PWP1, Periodic tryptophan protein 1, Saccharomyces cerevisiae [P21304]

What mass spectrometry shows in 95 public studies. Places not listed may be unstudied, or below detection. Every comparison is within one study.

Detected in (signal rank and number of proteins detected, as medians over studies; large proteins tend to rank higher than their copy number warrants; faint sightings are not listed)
cultured cells [no. 860 of 3000 (81 studies, middle half 570 to 1000)]
colonies [no. 1000 of 2500 (1 study)]
meiotic cells [no. 1800 of 2600 (1 study)]

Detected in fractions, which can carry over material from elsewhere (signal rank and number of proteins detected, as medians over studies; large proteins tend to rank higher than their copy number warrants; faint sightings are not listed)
cultured cells, pellet fraction (high molecular weight complexes) [no. 130 of 830 (1 study)]
cultured cells, 78,000 g pellet [no. 380 of 2800 (1 study)]
cultured cells, ribosomes [no. 340 of 1900 (1 study)]
cultured cells, chromatin [no. 560 of 4300 (2 studies, 230 to 880)]
cultured cells, insoluble fraction [no. 490 of 3000 (2 studies, 390 to 590)]
cultured cells, cytosol [no. 620 of 2600 (1 study)]
cultured cells, 24,000 g pellet [no. 770 of 3400 (1 study)]
cultured cells, soluble fraction [no. 680 of 2700 (2 studies, 620 to 750)]
cultured cells, nucleus [no. 780 of 3400 (2 studies, 600 to 960)]
cultured cells, crude membranes [no. 950 of 3500 (1 study)]

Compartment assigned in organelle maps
nucleus [yeast cells]

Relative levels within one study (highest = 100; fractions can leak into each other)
fractions of cultured cells: whole 100, crude membranes 50, carbonate-washed membranes 25, ER membranes, Rtn1 immunoisolation 17
fractions of cultured cells: 78,000 g pellet 100, cytosol 62, 24,000 g pellet 50, 12,000 g pellet 32, down to 6,000 g pellet 24

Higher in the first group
Saccharomyces cerevisiae P1 strain colonies grown 4 days on GMA medium | whi2 deletion vs wild type | 1.5-fold (n=3)
Saccharomyces cerevisiae P1 strain colonies grown 4 days on GMA medium | psr1 psr2 double deletion vs wild type | 1.5-fold (n=3)
Saccharomyces cerevisiae cells | 2 h recovery vs YPE growth, wild type | 1.6-fold (n=3)

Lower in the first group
wild-type Saccharomyces cerevisiae cells grown in SCD medium | tunicamycin (4 h) vs untreated | 2-fold (n=4)
wild-type Saccharomyces cerevisiae cells grown in SCD medium | tunicamycin (4 h) vs untreated, in rpn4 deletion cells | 1.6-fold (n=4)
Saccharomyces cerevisiae chemostat cultures at dilution rate 0.2 per hour | nitrogen limitation (C/N 30) vs carbon limitation | 1.7-fold (n=2)
Saccharomyces cerevisiae chemostat cultures at dilution rate 0.2 per hour | nitrogen limitation (C/N 50) vs carbon limitation | 2-fold (n=2)
chromatin fraction of alpha-factor G1-arrested Saccharomyces cerevisiae cells | Zeocin vs untreated, in wild-type cells | 2.1-fold (n=3)
Saccharomyces cerevisiae cells | 42 °C for 60 min vs 25 °C, Hsf1-depleted Msn2/4-deleted cells | 2.1-fold (n=3)
Saccharomyces cerevisiae cells | 37 °C for 60 min vs 25 °C, Hsf1-depleted Msn2/4-deleted cells | 2.7-fold (n=3)
Saccharomyces cerevisiae cells | Hsf1 depletion with Msn2/Msn4 deletion vs wild type, at 37 °C for 60 min | 2.1-fold (n=3)
Saccharomyces cerevisiae anchor-away strain cells | 42 °C for 30 min vs 25 °C, Hsf1-depleted Msn2/4-deleted cells | 1.6-fold (n=3)
Saccharomyces cerevisiae cells | ethanol vs glucose as carbon source, wild type | 1.6-fold (n=4)

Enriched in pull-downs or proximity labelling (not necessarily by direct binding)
anti-myc immunoprecipitates from Saccharomyces cerevisiae cells | Nhp2-myc pull-down vs control pull-down | quantified only in Nhp2-myc IP (n=3)
Saccharomyces cerevisiae eIF2A-TAP strain with catalytic-dead Xrn1 (D206A), grown in YPGlu medium | eIF2A-TAP pull-down vs total lysate input | 2.5-fold (n=6)
anti-Myc pull-downs from Saccharomyces cerevisiae cells | Myc-tagged N-terminal deletion Stm1 pull-down vs control pull-down | quantified only in Stm1 deltaN (n=3)
anti-GFP pull-downs from Saccharomyces cerevisiae cells expressing GFP, induced with galactose for 5 h | GFP-Mrp17 pull-down vs GFP alone | 7.5-fold (n=4)
GFP-Trap pull-downs from baker's yeast cells | Pwp2-GFP pull-down vs GFP alone, both with b2-DHFR clogger induced | 2.5-fold (n=4)
GFP-Trap pull-downs from baker's yeast cells | Utp18-GFP pull-down vs GFP alone, both with b2-DHFR clogger induced | 2.1-fold (n=4)

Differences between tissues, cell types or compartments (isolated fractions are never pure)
high-speed sedimentation fractions of cross-linked lysate of Saccharomyces cerevisiae cells expressing Myc-tagged Tpk3 | pellet vs supernatant fraction, unstressed | 6.3-fold higher (n=3)
Saccharomyces cerevisiae cells expressing Elo3 bait grown in SCD complete medium | Elo3-isolated ER membranes vs whole cell lysate | 6.1-fold lower (n=3)
Saccharomyces cerevisiae cells expressing Rtn1 bait grown in SCD complete medium | Rtn1-isolated ER membranes vs whole cell lysate | 5.9-fold lower (n=3)

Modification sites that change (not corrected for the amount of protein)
S108 phosphorylation (P21304): Saccharomyces cerevisiae wild-type cells grown in synthetic dextrose complete medium | nitrogen starvation vs exponential growth, wild type | 1.5-fold higher (n=6)
S131 phosphorylation (P21304): Saccharomyces cerevisiae cells grown in synthetic dextrose complete medium | rim15 deletion vs wild type, both treated with rapamycin for 1 h | 2.2-fold higher (n=3)
S263 phosphorylation (P21304): Saccharomyces cerevisiae cells grown in synthetic dextrose complete medium | rapamycin for 1 h vs untreated, in npr1 deletion cells | 2.9-fold higher (n=3)
S263 phosphorylation (P21304): Saccharomyces cerevisiae wild-type cells grown in synthetic dextrose complete medium | nitrogen starvation vs exponential growth, wild type | 2.3-fold higher (n=6)
S266 phosphorylation (P21304): Saccharomyces cerevisiae cells grown in synthetic dextrose complete medium | rim15 deletion vs wild type, both treated with rapamycin for 1 h | 3.1-fold higher (n=3)
S266 phosphorylation (P21304): Saccharomyces cerevisiae wild-type cells grown in synthetic dextrose complete medium | nitrogen starvation vs exponential growth, wild type | 3.4-fold higher (n=6)
S52 phosphorylation (P21304): Saccharomyces cerevisiae cells grown in SD medium | 8 days of starvation vs exponential growth, both untreated | 8.9-fold lower (n=3)
S52 phosphorylation (P21304): Saccharomyces cerevisiae BY4741 cells | starvation vs exponential growth | 7.9-fold lower (n=2)
S62 phosphorylation (P21304): Saccharomyces cerevisiae cells grown in SD medium | heat shock vs exponential growth, both untreated | quantified only in heat shock untreated (n=3)
S62 phosphorylation (P21304): Saccharomyces cerevisiae wild-type cells grown in synthetic dextrose complete medium | nitrogen starvation vs exponential growth, wild type | 3.5-fold higher (n=6)
S63 phosphorylation (P21304): Saccharomyces cerevisiae cells grown in synthetic dextrose complete medium | rim15 deletion vs wild type, both treated with rapamycin for 1 h | 7.2-fold higher (n=3)
S63 phosphorylation (P21304): Saccharomyces cerevisiae wild-type cells grown in synthetic dextrose complete medium | nitrogen starvation vs exponential growth, wild type | 5.1-fold higher (n=6)
S99 phosphorylation (P21304): Saccharomyces cerevisiae wild-type cells grown in synthetic dextrose complete medium | nitrogen starvation vs exponential growth, wild type | 2.2-fold lower (n=6)